Title: Homo sapiens ST6GAL2 – Beta-galactoside alpha-2,6-sialyltransferase 2

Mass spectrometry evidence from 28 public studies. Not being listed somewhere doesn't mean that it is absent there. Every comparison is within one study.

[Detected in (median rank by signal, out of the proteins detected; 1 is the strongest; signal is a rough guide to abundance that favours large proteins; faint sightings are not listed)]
* cerebrospinal fluid: no. 430 of 900 (15 studies, middle half 330 to 490)
* urine: no. 900 of 1900 (4 studies, 660 to 1100)
* medulloblastoma: no. 2400 of 7200 (1 study)
* thoracic aorta: no. 4600 of 6800 (1 study)
* Mast97 cells: no. 5800 of 8700 (1 study)
* NCI-H660 cells: no. 6100 of 9500 (1 study)
* KCNR cells: no. 6000 of 8700 (1 study)

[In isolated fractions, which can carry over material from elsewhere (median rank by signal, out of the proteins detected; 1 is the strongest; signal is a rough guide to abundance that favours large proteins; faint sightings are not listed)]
* cerebrospinal fluid, bead-enriched fraction: no. 240 of 880 (1 study)

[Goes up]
* cortical organoids (IDMA medium) vs undifferentiated iPSCs [10-week cortical organoids differentiated from human induced pluripotent stem cells vs human induced pluripotent stem cells (UCLiOO017-A-1 line)]: quantified only in IDMA organoid (n=3)
* cortical organoids (BrainPhys medium) vs undifferentiated iPSCs [10-week cortical organoids differentiated from human induced pluripotent stem cells vs human induced pluripotent stem cells (UCLiOO017-A-1 line)]: quantified only in BrainPhys organoid (n=3)
* Torin2 (24 h) vs DMSO [human HMC3 microglial cells]: 1.6× (n=3)

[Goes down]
* subarachnoid hemorrhage vs control [cerebrospinal fluid from human patients]: 1.4× (n=4)
* differentiation for 10 days vs undifferentiated, wild type [human SH-SY5Y neuroblastoma cells]: quantified only in WT undifferentiated (n=3)

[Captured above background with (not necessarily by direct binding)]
* HA-calnexin pull-down vs HA tag alone, mock-infected [anti-HA pull-downs from human A549 cells constitutively expressing HA-tagged proteins]: quantified only in CNX mock (n=4)

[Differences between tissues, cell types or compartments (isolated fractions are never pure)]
* extracellular vesicles vs input CSF [Homo sapiens cerebrospinal fluid]: 4.3× lower (n=2, technical repeats)